# aotP (Arginine/ornithine transport ATP-binding protein AotP), Pseudomonas aeruginosa

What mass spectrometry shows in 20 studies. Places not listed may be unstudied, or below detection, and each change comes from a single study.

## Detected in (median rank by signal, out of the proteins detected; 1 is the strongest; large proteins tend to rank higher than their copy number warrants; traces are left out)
cultured cells (Pseudomonas aeruginosa with Pseudomonas phage WCHPA-P1); #390 of 3400 (1 study)
cultured cells (Pseudomonas aeruginosa with Pseudomonas phage phiKZ); #650 of 3000 (2 studies, 500 to 790)
cultured cells; #750 of 2700 (16 studies, middle half 610 to 1000)
intracellular in epithelial cells (Pseudomonas aeruginosa with Homo sapiens); #1400 of 4200 (1 study)

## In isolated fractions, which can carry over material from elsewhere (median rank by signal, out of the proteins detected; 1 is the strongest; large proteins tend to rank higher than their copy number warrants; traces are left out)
cultured cells, membranes; #310 of 3600 (1 study)
cultured cells, polyphosphate granule-enriched pellet; #190 of 720 (1 study)

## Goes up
Pseudomonas aeruginosa clinical isolate LESB58 grown in cation-adjusted Mueller-Hinton broth; carbenicillin (4 h) vs untreated 4 h control: 1.7x (n=4)

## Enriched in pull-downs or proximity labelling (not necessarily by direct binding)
probe-labelled, biotin-enriched proteins from Pseudomonas aeruginosa PAO1 cells; heme probe IW39 vs DMSO, cells grown in LB medium: 2.9x (n=4)
probe-labelled, biotin-enriched proteins from Pseudomonas aeruginosa PAO1 cells; heme probe IW39 vs DMSO, cells grown in minimal medium: 2.3x (n=4)